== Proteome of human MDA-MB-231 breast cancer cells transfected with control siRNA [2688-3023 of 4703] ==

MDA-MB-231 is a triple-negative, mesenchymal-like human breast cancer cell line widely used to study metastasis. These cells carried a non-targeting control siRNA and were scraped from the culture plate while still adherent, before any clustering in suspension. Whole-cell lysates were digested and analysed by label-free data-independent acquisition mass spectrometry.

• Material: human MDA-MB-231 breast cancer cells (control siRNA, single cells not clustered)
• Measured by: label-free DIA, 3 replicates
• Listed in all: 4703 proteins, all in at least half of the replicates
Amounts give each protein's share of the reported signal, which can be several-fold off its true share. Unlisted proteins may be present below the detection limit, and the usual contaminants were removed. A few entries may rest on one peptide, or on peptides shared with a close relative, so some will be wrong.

• SCAF1 – Splicing factor, arginine/serine-rich 19 [Q9H7N4]	39 ppm
• FNDC3A – Fibronectin type-III domain-containing protein 3A [Q9Y2H6]	39 ppm
• ATP5MJ – ATP synthase F(0) complex subunit j, mitochondrial [P56378]	39 ppm
• NDUFS6 – NADH dehydrogenase [ubiquinone] iron-sulfur protein 6, mitochondrial [O75380]	39 ppm
• RRAGC – Ras-related GTP-binding protein C [Q9HB90]	39 ppm
• NLE1 – Notchless protein homolog 1 [Q9NVX2]	39 ppm
• PPP1R9B – Neurabin-2 [Q96SB3]	39 ppm
• FAM210A – Protein FAM210A [Q96ND0]	39 ppm
• CSRP1 – Cysteine and glycine-rich protein 1 [P21291]	39 ppm
• ABHD11 – sn-1-specific diacylglycerol lipase ABHD11 [Q8NFV4]	39 ppm
• MRPL28 – Large ribosomal subunit protein bL28m [Q13084]	39 ppm
• EML4 – Echinoderm microtubule-associated protein-like 4 [Q9HC35]	39 ppm
• EPN2 – Epsin-2 [O95208]	39 ppm
• ERCC3 – General transcription and DNA repair factor IIH helicase/translocase subunit XPB [P19447]	39 ppm
• HNRNPLL – Heterogeneous nuclear ribonucleoprotein L-like [Q8WVV9]	39 ppm
• ISOC1 – Isochorismatase domain-containing protein 1 [Q96CN7]	39 ppm
• MARCHF5 – E3 ubiquitin-protein ligase MARCHF5 [Q9NX47]	39 ppm
• NDUFB5 – NADH dehydrogenase [ubiquinone] 1 beta subcomplex subunit 5, mitochondrial [O43674]	39 ppm
• UMPS – Uridine 5'-monophosphate synthase [P11172]	39 ppm
• PPP4R1 – Serine/threonine-protein phosphatase 4 regulatory subunit 1 [Q8TF05]	39 ppm
• PPP1R7 – Protein phosphatase 1 regulatory subunit 7 [Q15435]	39 ppm
• ITGAV – Integrin alpha-V [P06756]	39 ppm
• TMEM50A – Transmembrane protein 50A [O95807]	39 ppm
• SLC4A1AP – Kanadaptin [Q9BWU0]	39 ppm
• WLS – Protein wntless homolog [Q5T9L3]	39 ppm
• MCCC1 – Methylcrotonoyl-CoA carboxylase subunit alpha, mitochondrial [Q96RQ3]	39 ppm
• RASA1 – Ras GTPase-activating protein 1 [P20936]	39 ppm
• ATP6V1G1 – V-type proton ATPase subunit G 1 [O75348]	38 ppm
• KIF22 – Kinesin-like protein KIF22 [Q14807]	38 ppm
• SEPTIN10 – Septin-10 [Q9P0V9]	38 ppm
• CCN1 – CCN family member 1 [O00622]	38 ppm
• PACSIN2 – Protein kinase C and casein kinase substrate in neurons protein 2 [Q9UNF0]	38 ppm
• ANKLE2 – Ankyrin repeat and LEM domain-containing protein 2 [Q86XL3]	38 ppm
• NOP16 – Nucleolar protein 16 [Q9Y3C1]	38 ppm
• PPM1F – Protein phosphatase 1F [P49593]	38 ppm
• POP1 – Ribonucleases P/MRP protein subunit POP1 [Q99575]	38 ppm
• THOC6 – THO complex subunit 6 [Q86W42]	38 ppm
• KIF4A – Chromosome-associated kinesin KIF4A [O95239]	38 ppm
• CCNB1 – G2/mitotic-specific cyclin-B1 [P14635]	38 ppm
• FSCN1 – Fascin [Q16658]	38 ppm
• SGTA – Small glutamine-rich tetratricopeptide repeat-containing protein alpha [O43765]	38 ppm
• UAP1 – UDP-N-acetylhexosamine pyrophosphorylase [Q16222]	38 ppm
• METAP1 – Methionine aminopeptidase 1 [P53582]	38 ppm
• ZPR1 – Zinc finger protein ZPR1 [O75312]	38 ppm
• PUM1 – Pumilio homolog 1 [Q14671]	38 ppm
• PDCD6 – Programmed cell death protein 6 [O75340]	38 ppm
• KCNN4 – Intermediate conductance calcium-activated potassium channel protein 4 [O15554]	38 ppm
• OAS3 – 2'-5'-oligoadenylate synthase 3 [Q9Y6K5]	38 ppm
• RRP7A – Ribosomal RNA-processing protein 7 homolog A [Q9Y3A4]	38 ppm
• C19orf47 – Uncharacterized protein C19orf47 [Q8N9M1]	38 ppm
• RPF2 – Ribosome production factor 2 homolog [Q9H7B2]	38 ppm
• TMEM192 – Transmembrane protein 192 [Q8IY95]	38 ppm
• KIFBP – KIF-binding protein [Q96EK5]	38 ppm
• PLAA – Phospholipase A-2-activating protein [Q9Y263]	38 ppm
• PRKAA1 – 5'-AMP-activated protein kinase catalytic subunit alpha-1 [Q13131]	38 ppm
• SUGP2 – SURP and G-patch domain-containing protein 2 [Q8IX01]	38 ppm
• SLC25A32 – Solute carrier family 25 member 32 [Q9H2D1]	38 ppm
• MRPL48 – Large ribosomal subunit protein mL48 [Q96GC5]	38 ppm
• PSEN1 – Presenilin-1 [P49768]	38 ppm
• TMEM126A – Transmembrane protein 126A [Q9H061]	38 ppm
• MRPS11 – Small ribosomal subunit protein uS11m [P82912]	38 ppm
• MRPS10 – Small ribosomal subunit protein uS10m [P82664]	38 ppm
• DNPEP – Aspartyl aminopeptidase [Q9ULA0]	38 ppm
• COX15 – Heme A synthase COX15 [Q7KZN9]	38 ppm
• FAM177A1 – Protein FAM177A1 [Q8N128]	38 ppm
• H3C1 – Histone H3.1 [P68431]	38 ppm
• PYGM – Glycogen phosphorylase, muscle form [P11217]	38 ppm
• SRI – Sorcin [P30626]	38 ppm
• TOR1A – Torsin-1A [O14656]	38 ppm
• CLCC1 – Chloride channel CLIC-like protein 1 [Q96S66]	38 ppm
• MTR – Methionine synthase [Q99707]	37 ppm
• GIGYF2 – GRB10-interacting GYF protein 2 [Q6Y7W6]	37 ppm
• NOP9 – Nucleolar protein 9 [Q86U38]	37 ppm
• MDC1 – Mediator of DNA damage checkpoint protein 1 [Q14676]	37 ppm
• PRRC1 – Protein PRRC1 [Q96M27]	37 ppm
• BRI3BP – BRI3-binding protein [Q8WY22]	37 ppm
• CHMP5 – Charged multivesicular body protein 5 [Q9NZZ3]	37 ppm
• HYPK – Huntingtin-interacting protein K [Q9NX55]	37 ppm
• PQBP1 – Polyglutamine-binding protein 1 [O60828]	37 ppm
• CMTR1 – Cap-specific mRNA (nucleoside-2'-O-)-methyltransferase 1 [Q8N1G2]	37 ppm
• ACTN3 – Alpha-actinin-3 [Q08043]	37 ppm
• MSRA – Mitochondrial peptide methionine sulfoxide reductase [Q9UJ68]	37 ppm
• SLC44A1 – Choline transporter-like protein 1 [Q8WWI5]	37 ppm
• PFDN4 – Prefoldin subunit 4 [Q9NQP4]	37 ppm
• PAPSS2 – Bifunctional 3'-phosphoadenosine 5'-phosphosulfate synthase 2 [O95340]	37 ppm
• CHCHD1 – Small ribosomal subunit protein mS37 [Q96BP2]	37 ppm
• TIMM17A – Mitochondrial import inner membrane translocase subunit Tim17-A [Q99595]	37 ppm
• CD81 – CD81 antigen [P60033]	37 ppm
• SERINC1 – Serine incorporator 1 [Q9NRX5]	37 ppm
• BMI1 – Polycomb complex protein BMI-1 [P35226]	37 ppm
• PYGL – Glycogen phosphorylase, liver form [P06737]	37 ppm
• HDHD3 – Haloacid dehalogenase-like hydrolase domain-containing protein 3 [Q9BSH5]	37 ppm
• GTPBP1 – GTP-binding protein 1 [O00178]	37 ppm
• TBC1D15 – TBC1 domain family member 15 [Q8TC07]	37 ppm
• STK38 – Serine/threonine-protein kinase 38 [Q15208]	37 ppm
• NEMF – Ribosome quality control complex subunit NEMF [O60524]	37 ppm
• TUBGCP2 – Gamma-tubulin complex component 2 [Q9BSJ2]	37 ppm
• OGT – UDP-N-acetylglucosamine--peptide N-acetylglucosaminyltransferase 110 kDa subunit [O15294]	37 ppm
• CBFB – Core-binding factor subunit beta [Q13951]	37 ppm
• PTPRE – Receptor-type tyrosine-protein phosphatase epsilon [P23469]	37 ppm
• TMUB1 – Transmembrane and ubiquitin-like domain-containing protein 1 [Q9BVT8]	37 ppm
• MBD3 – Methyl-CpG-binding domain protein 3 [O95983]	37 ppm
• SYNE3 – Nesprin-3 [Q6ZMZ3]	37 ppm
• GTF2F1 – General transcription factor IIF subunit 1 [P35269]	37 ppm
• MT-ND5 – NADH-ubiquinone oxidoreductase chain 5 [P03915]	37 ppm
• TRMT112 – Multifunctional methyltransferase subunit TRM112-like protein [Q9UI30]	37 ppm
• SCAMP1 – Secretory carrier-associated membrane protein 1 [O15126]	37 ppm
• TPP2 – Tripeptidyl-peptidase 2 [P29144]	37 ppm
• WDR33 – pre-mRNA 3' end processing protein WDR33 [Q9C0J8]	36 ppm
• EMC10 – ER membrane protein complex subunit 10 [Q5UCC4]	36 ppm
• Q56UQ5 – TPT1-like protein	36 ppm
• PRPF38A – Pre-mRNA-splicing factor 38A [Q8NAV1]	36 ppm
• PARP4 – Protein mono-ADP-ribosyltransferase PARP4 [Q9UKK3]	36 ppm
• KDELR1 – ER lumen protein-retaining receptor 1 [P24390]	36 ppm
• IKBKG – NF-kappa-B essential modulator [Q9Y6K9]	36 ppm
• TOR1B – Torsin-1B [O14657]	36 ppm
• ANAPC7 – Anaphase-promoting complex subunit 7 [Q9UJX3]	36 ppm
• RMND5A – E3 ubiquitin-protein transferase RMND5A [Q9H871]	36 ppm
• HS2ST1 – Heparan sulfate 2-O-sulfotransferase 1 [Q7LGA3]	36 ppm
• NOL10 – Nucleolar protein 10 [Q9BSC4]	36 ppm
• SCO1 – Protein SCO1 homolog, mitochondrial [O75880]	36 ppm
• SDHC – Succinate dehydrogenase cytochrome b560 subunit, mitochondrial [Q99643]	36 ppm
• PPP1R14B – Protein phosphatase 1 regulatory subunit 14B [Q96C90]	36 ppm
• STXBP2 – Syntaxin-binding protein 2 [Q15833]	36 ppm
• IL6ST – Interleukin-6 receptor subunit beta [P40189]	36 ppm
• OPTN – Optineurin [Q96CV9]	36 ppm
• TMBIM6 – Bax inhibitor 1 [P55061]	36 ppm
• PIGT – GPI-anchor transamidase component PIGT [Q969N2]	36 ppm
• AKAP1 – A-kinase anchor protein 1, mitochondrial [Q92667]	36 ppm
• AHSA1 – Activator of 90 kDa heat shock protein ATPase homolog 1 [O95433]	36 ppm
• SRP19 – Signal recognition particle 19 kDa protein [P09132]	36 ppm
• PHAX – Phosphorylated adapter RNA export protein [Q9H814]	36 ppm
• ACSS3 – Acyl-CoA synthetase short-chain family member 3, mitochondrial [Q9H6R3]	36 ppm
• DYNLRB1 – Dynein light chain roadblock-type 1 [Q9NP97]	36 ppm
• ATP2A3 – Sarcoplasmic/endoplasmic reticulum calcium ATPase 3 [Q93084]	36 ppm
• H2BC1 – Histone H2B type 1-A [Q96A08]	36 ppm
• MRPL40 – Large ribosomal subunit protein mL40 [Q9NQ50]	36 ppm
• XPNPEP1 – Xaa-Pro aminopeptidase 1 [Q9NQW7]	36 ppm
• TOE1 – Target of EGR1 protein 1 [Q96GM8]	36 ppm
• MORF4L2 – Mortality factor 4-like protein 2 [Q15014]	36 ppm
• TRAM2 – Translocating chain-associated membrane protein 2 [Q15035]	36 ppm
• CEP55 – Centrosomal protein of 55 kDa [Q53EZ4]	36 ppm
• ISG20 – Interferon-stimulated gene 20 kDa protein [Q96AZ6]	36 ppm
• RCE1 – CAAX prenyl protease 2 [Q9Y256]	36 ppm
• COLGALT2 – Procollagen galactosyltransferase 2 [Q8IYK4]	36 ppm
• IRGQ – Immunity-related GTPase family Q protein [Q8WZA9]	36 ppm
• PRSS23 – Serine protease 23 [O95084]	35 ppm
• FERMT2 – Fermitin family homolog 2 [Q96AC1]	35 ppm
• SLC39A7 – Zinc transporter SLC39A7 [Q92504]	35 ppm
• PKN1 – Serine/threonine-protein kinase N1 [Q16512]	35 ppm
• WRNIP1 – ATPase WRNIP1 [Q96S55]	35 ppm
• DHRS7 – Dehydrogenase/reductase SDR family member 7 [Q9Y394]	35 ppm
• HSPBP1 – Hsp70-binding protein 1 [Q9NZL4]	35 ppm
• PALS2 – Protein PALS2 [Q9NZW5]	35 ppm
• DPYSL4 – Dihydropyrimidinase-related protein 4 [O14531]	35 ppm
• OSTF1 – Osteoclast-stimulating factor 1 [Q92882]	35 ppm
• MELTF – Melanotransferrin [P08582]	35 ppm
• CREB1 – Cyclic AMP-responsive element-binding protein 1 [P16220]	35 ppm
• PCID2 – PCI domain-containing protein 2 [Q5JVF3]	35 ppm
• KIF11 – Kinesin-like protein KIF11 [P52732]	35 ppm
• LMAN2L – VIP36-like protein [Q9H0V9]	35 ppm
• SDF4 – 45 kDa calcium-binding protein [Q9BRK5]	35 ppm
• GSTT2 – Glutathione S-transferase theta-2 [P0CG29]	35 ppm
• PITPNB – Phosphatidylinositol transfer protein beta isoform [P48739]	35 ppm
• KEAP1 – Kelch-like ECH-associated protein 1 [Q14145]	35 ppm
• ARMCX1 – Armadillo repeat-containing X-linked protein 1 [Q9P291]	35 ppm
• ACACA – Acetyl-CoA carboxylase 1 [Q13085]	35 ppm
• ELOC – Elongin-C [Q15369]	35 ppm
• NHLRC2 – NHL repeat-containing protein 2 [Q8NBF2]	35 ppm
• RBMS2 – RNA-binding motif, single-stranded-interacting protein 2 [Q15434]	35 ppm
• HSP90AB2P – Putative heat shock protein HSP 90-beta 2 [Q58FF8]	35 ppm
• PUS1 – Pseudouridylate synthase 1 homolog [Q9Y606]	35 ppm
• LUZP1 – Leucine zipper protein 1 [Q86V48]	35 ppm
• CSF1 – Macrophage colony-stimulating factor 1 [P09603]	35 ppm
• DDX10 – Probable ATP-dependent RNA helicase DDX10 [Q13206]	35 ppm
• AP3M1 – AP-3 complex subunit mu-1 [Q9Y2T2]	35 ppm
• ORMDL2 – ORM1-like protein 2 [Q53FV1]	35 ppm
• MED1 – Mediator of RNA polymerase II transcription subunit 1 [Q15648]	35 ppm
• DCTN3 – Dynactin subunit 3 [O75935]	35 ppm
• NELFA – Negative elongation factor A [Q9H3P2]	35 ppm
• PLXNA1 – Plexin-A1 [Q9UIW2]	35 ppm
• INCENP – Inner centromere protein [Q9NQS7]	35 ppm
• PCYOX1L – Prenylcysteine oxidase 1-like [Q8NBM8]	35 ppm
• EPS8 – Epidermal growth factor receptor kinase substrate 8 [Q12929]	35 ppm
• LGALS8 – Galectin-8 [O00214]	34 ppm
• DHFR – Dihydrofolate reductase [P00374]	34 ppm
• PHLDA2 – Pleckstrin homology-like domain family A member 2 [Q53GA4]	34 ppm
• ROCK2 – Rho-associated protein kinase 2 [O75116]	34 ppm
• PPP1R10 – Serine/threonine-protein phosphatase 1 regulatory subunit 10 [Q96QC0]	34 ppm
• CD2BP2 – CD2 antigen cytoplasmic tail-binding protein 2 [O95400]	34 ppm
• DCTN4 – Dynactin subunit 4 [Q9UJW0]	34 ppm
• PPP6R3 – Serine/threonine-protein phosphatase 6 regulatory subunit 3 [Q5H9R7]	34 ppm
• RANBP3 – Ran-binding protein 3 [Q9H6Z4]	34 ppm
• VANGL1 – Vang-like protein 1 [Q8TAA9]	34 ppm
• PALLD – Palladin [Q8WX93]	34 ppm
• TTK – Dual specificity protein kinase TTK [P33981]	34 ppm
• DNAJC16 – DnaJ homolog subfamily C member 16 [Q9Y2G8]	34 ppm
• PNKP – Bifunctional polynucleotide phosphatase/kinase [Q96T60]	34 ppm
• SLMAP – Sarcolemmal membrane-associated protein [Q14BN4]	34 ppm
• CNPY3 – Protein canopy homolog 3 [Q9BT09]	34 ppm
• GNAI1 – Guanine nucleotide-binding protein G(i) subunit alpha-1 [P63096]	34 ppm
• ZC3H15 – Zinc finger CCCH domain-containing protein 15 [Q8WU90]	34 ppm
• CIAPIN1 – Anamorsin [Q6FI81]	34 ppm
• PXMP2 – Peroxisomal membrane protein 2 [Q9NR77]	34 ppm
• SYNM – Synemin [O15061]	34 ppm
• DLG1 – Disks large homolog 1 [Q12959]	34 ppm
• GSPT1 – Eukaryotic peptide chain release factor GTP-binding subunit ERF3A [P15170]	34 ppm
• NDUFA12 – NADH dehydrogenase [ubiquinone] 1 alpha subcomplex subunit 12 [Q9UI09]	34 ppm
• DERA – Deoxyribose-phosphate aldolase [Q9Y315]	34 ppm
• PEX3 – Peroxisomal biogenesis factor 3 [P56589]	34 ppm
• ADD3 – Gamma-adducin [Q9UEY8]	34 ppm
• BOLA2 – BolA-like protein 2 [Q9H3K6]	34 ppm
• SLC39A14 – Metal cation symporter ZIP14 [Q15043]	34 ppm
• MAN1B1 – Endoplasmic reticulum mannosyl-oligosaccharide 1,2-alpha-mannosidase [Q9UKM7]	34 ppm
• MT-CO3 – Cytochrome c oxidase subunit 3 [P00414]	34 ppm
• PLEKHA5 – Pleckstrin homology domain-containing family A member 5 [Q9HAU0]	34 ppm
• MRPL57 – Large ribosomal subunit protein mL63 [Q9BQC6]	34 ppm
• ZNFX1 – NFX1-type zinc finger-containing protein 1 [Q9P2E3]	34 ppm
• NT5C3A – Cytosolic 5'-nucleotidase 3A [Q9H0P0]	34 ppm
• HIP1R – Huntingtin-interacting protein 1-related protein [O75146]	34 ppm
• TYMS – Thymidylate synthase [P04818]	33 ppm
• UBE3C – Ubiquitin-protein ligase E3C [Q15386]	33 ppm
• UBE2E1 – Ubiquitin-conjugating enzyme E2 E1 [P51965]	33 ppm
• MAPKAPK3 – MAP kinase-activated protein kinase 3 [Q16644]	33 ppm
• DMAC2L – ATP synthase subunit s, mitochondrial [Q99766]	33 ppm
• NMI – N-myc-interactor [Q13287]	33 ppm
• DOCK7 – Dedicator of cytokinesis protein 7 [Q96N67]	33 ppm
• ARL3 – ADP-ribosylation factor-like protein 3 [P36405]	33 ppm
• PMVK – Phosphomevalonate kinase [Q15126]	33 ppm
• STX8 – Syntaxin-8 [Q9UNK0]	33 ppm
• AURKB – Aurora kinase B [Q96GD4]	33 ppm
• TMBIM1 – Protein lifeguard 3 [Q969X1]	33 ppm
• XRCC4 – DNA repair protein XRCC4 [Q13426]	33 ppm
• RBM6 – RNA-binding protein 6 [P78332]	33 ppm
• TP53RK – EKC/KEOPS complex subunit TP53RK [Q96S44]	33 ppm
• CRYBG1 – Beta/gamma crystallin domain-containing protein 1 [Q9Y4K1]	33 ppm
• EXOSC1 – Exosome complex component CSL4 [Q9Y3B2]	33 ppm
• TRIP11 – Thyroid receptor-interacting protein 11 [Q15643]	33 ppm
• GPAT4 – Glycerol-3-phosphate acyltransferase 4 [Q86UL3]	33 ppm
• TJP1 – Tight junction protein 1 [Q07157]	33 ppm
• XPO5 – Exportin-5 [Q9HAV4]	33 ppm
• TXN2 – Thioredoxin, mitochondrial [Q99757]	33 ppm
• SGPL1 – Sphingosine-1-phosphate lyase 1 [O95470]	33 ppm
• IVD – Isovaleryl-CoA dehydrogenase, mitochondrial [P26440]	33 ppm
• NUDT19 – Acyl-coenzyme A diphosphatase NUDT19 [A8MXV4]	33 ppm
• NLN – Neurolysin, mitochondrial [Q9BYT8]	33 ppm
• FAM114A1 – Protein NOXP20 [Q8IWE2]	33 ppm
• WDFY1 – WD repeat and FYVE domain-containing protein 1 [Q8IWB7]	33 ppm
• UBE2T – Ubiquitin-conjugating enzyme E2 T [Q9NPD8]	33 ppm
• PTDSS2 – Phosphatidylserine synthase 2 [Q9BVG9]	33 ppm
• COA6 – Cytochrome c oxidase assembly factor 6 homolog [Q5JTJ3]	33 ppm
• GSDME – Gasdermin-E [O60443]	33 ppm
• SORT1 – Sortilin [Q99523]	33 ppm
• PPP6C – Serine/threonine-protein phosphatase 6 catalytic subunit [O00743]	33 ppm
• FADS1 – Acyl-CoA (8-3)-desaturase [O60427]	33 ppm
• MINPP1 – Multiple inositol polyphosphate phosphatase 1 [Q9UNW1]	33 ppm
• FAHD1 – Oxaloacetate tautomerase FAHD1, mitochondrial [Q6P587]	33 ppm
• CWC22 – Pre-mRNA-splicing factor CWC22 homolog [Q9HCG8]	33 ppm
• LDAF1 – Lipid droplet assembly factor 1 [Q96B96]	33 ppm
• SCFD2 – Sec1 family domain-containing protein 2 [Q8WU76]	33 ppm
• AP1S2 – AP-1 complex subunit sigma-2 [P56377]	33 ppm
• COG1 – Conserved oligomeric Golgi complex subunit 1 [Q8WTW3]	33 ppm
• SEMA4B – Semaphorin-4B [Q9NPR2]	33 ppm
• ABHD14B – Putative protein-lysine deacylase ABHD14B [Q96IU4]	33 ppm
• RBBP5 – Retinoblastoma-binding protein 5 [Q15291]	33 ppm
• PCYT1A – Choline-phosphate cytidylyltransferase A [P49585]	33 ppm
• COPS5 – COP9 signalosome complex subunit 5 [Q92905]	33 ppm
• CPT2 – Carnitine O-palmitoyltransferase 2, mitochondrial [P23786]	33 ppm
• POLR2H – DNA-directed RNA polymerases I, II, and III subunit RPABC3 [P52434]	32 ppm
• ALG6 – Dolichyl pyrophosphate Man9GlcNAc2 alpha-1,3-glucosyltransferase [Q9Y672]	32 ppm
• ARRB1 – Beta-arrestin-1 [P49407]	32 ppm
• OSMR – Oncostatin-M-specific receptor subunit beta [Q99650]	32 ppm
• LIN7C – Protein lin-7 homolog C [Q9NUP9]	32 ppm
• ADAM17 – Disintegrin and metalloproteinase domain-containing protein 17 [P78536]	32 ppm
• NDUFC2 – NADH dehydrogenase [ubiquinone] 1 subunit C2 [O95298]	32 ppm
• PROCR – Endothelial protein C receptor [Q9UNN8]	32 ppm
• SLC35B1 – Solute carrier family 35 member B1 [P78383]	32 ppm
• IRF2BP2 – Interferon regulatory factor 2-binding protein 2 [Q7Z5L9]	32 ppm
• LAPTM4A – Lysosomal-associated transmembrane protein 4A [Q15012]	32 ppm
• ADAM15 – Disintegrin and metalloproteinase domain-containing protein 15 [Q13444]	32 ppm
• SLC35E1 – Solute carrier family 35 member E1 [Q96K37]	32 ppm
• MRPL33 – Large ribosomal subunit protein bL33m [O75394]	32 ppm
• MRPS35 – Small ribosomal subunit protein mS35 [P82673]	32 ppm
• DHODH – Dihydroorotate dehydrogenase (quinone), mitochondrial [Q02127]	32 ppm
• EP400 – E1A-binding protein p400 [Q96L91]	32 ppm
• MED17 – Mediator of RNA polymerase II transcription subunit 17 [Q9NVC6]	32 ppm
• SPIN1 – Spindlin-1 [Q9Y657]	32 ppm
• TMEM106C – Transmembrane protein 106C [Q9BVX2]	32 ppm
• STBD1 – Starch-binding domain-containing protein 1 [O95210]	32 ppm
• NUBP1 – Cytosolic Fe-S cluster assembly factor NUBP1 [P53384]	32 ppm
• GTF2H1 – General transcription factor IIH subunit 1 [P32780]	32 ppm
• SPTLC3 – Serine palmitoyltransferase 3 [Q9NUV7]	32 ppm
• NEK7 – Serine/threonine-protein kinase Nek7 [Q8TDX7]	32 ppm
• TMEM87A – Transmembrane protein 87A [Q8NBN3]	32 ppm
• RBMS3 – RNA-binding motif, single-stranded-interacting protein 3 [Q6XE24]	32 ppm
• ARMCX2 – Armadillo repeat-containing X-linked protein 2 [Q7L311]	32 ppm
• NCOA4 – Nuclear receptor coactivator 4 [Q13772]	32 ppm
• RAB31 – Ras-related protein Rab-31 [Q13636]	32 ppm
• CHMP6 – Charged multivesicular body protein 6 [Q96FZ7]	32 ppm
• MCM3AP – Germinal-center associated nuclear protein [O60318]	32 ppm
• PDP1 – [Pyruvate dehydrogenase [acetyl-transferring]]-phosphatase 1, mitochondrial [Q9P0J1]	32 ppm
• MDN1 – Midasin [Q9NU22]	31 ppm
• RIPK1 – Receptor-interacting serine/threonine-protein kinase 1 [Q13546]	31 ppm
• SELENOF – Selenoprotein F [O60613]	31 ppm
• VAMP2 – Vesicle-associated membrane protein 2 [P63027]	31 ppm
• NAA20 – N-alpha-acetyltransferase 20 [P61599]	31 ppm
• NSUN5 – 28S rRNA (cytosine-C(5))-methyltransferase [Q96P11]	31 ppm
• PTX3 – Pentraxin-related protein PTX3 [P26022]	31 ppm
• GTF2H3 – General transcription factor IIH subunit 3 [Q13889]	31 ppm
• ARL6IP6 – ADP-ribosylation factor-like protein 6-interacting protein 6 [Q8N6S5]	31 ppm
• MAP1S – Microtubule-associated protein 1S [Q66K74]	31 ppm
• SPRYD7 – SPRY domain-containing protein 7 [Q5W111]	31 ppm
• DHX16 – Pre-mRNA-splicing factor ATP-dependent RNA helicase DHX16 [O60231]	31 ppm
• DNAJA4 – DnaJ homolog subfamily A member 4 [Q8WW22]	31 ppm
• PBXIP1 – Pre-B-cell leukemia transcription factor-interacting protein 1 [Q96AQ6]	31 ppm
• CEP170 – Centrosomal protein of 170 kDa [Q5SW79]	31 ppm
• ANKHD1 – Ankyrin repeat and KH domain-containing protein 1 [Q8IWZ3]	31 ppm
• PPP1R8 – Nuclear inhibitor of protein phosphatase 1 [Q12972]	31 ppm
• FAHD2A – Oxaloacetate tautomerase FAHD2A, mitochondrial [Q96GK7]	31 ppm
• CCNK – Cyclin-K [O75909]	31 ppm
• FDX1 – Adrenodoxin, mitochondrial [P10109]	31 ppm
• THYN1 – Thymocyte nuclear protein 1 [Q9P016]	31 ppm
• PRKCA – Protein kinase C alpha type [P17252]	31 ppm
• RPP38 – Ribonuclease P protein subunit p38 [P78345]	31 ppm
• CAP2 – Adenylyl cyclase-associated protein 2 [P40123]	31 ppm
• CAMK2G – Calcium/calmodulin-dependent protein kinase type II subunit gamma [Q13555]	31 ppm
• MBD2 – Methyl-CpG-binding domain protein 2 [Q9UBB5]	31 ppm
• AP1S1 – AP-1 complex subunit sigma-1A [P61966]	31 ppm
• RAB37 – Ras-related protein Rab-37 [Q96AX2]	31 ppm
• DCUN1D1 – DCN1-like protein 1 [Q96GG9]	31 ppm
• GOLGB1 – Golgin subfamily B member 1 [Q14789]	31 ppm
• PDPR – Pyruvate dehydrogenase phosphatase regulatory subunit, mitochondrial [Q8NCN5]	31 ppm
• GNPNAT1 – Glucosamine 6-phosphate N-acetyltransferase [Q96EK6]	31 ppm
• PAPOLA – Poly(A) polymerase alpha [P51003]	31 ppm
• COIL – Coilin [P38432]	31 ppm
• EPHB2 – Ephrin type-B receptor 2 [P29323]	31 ppm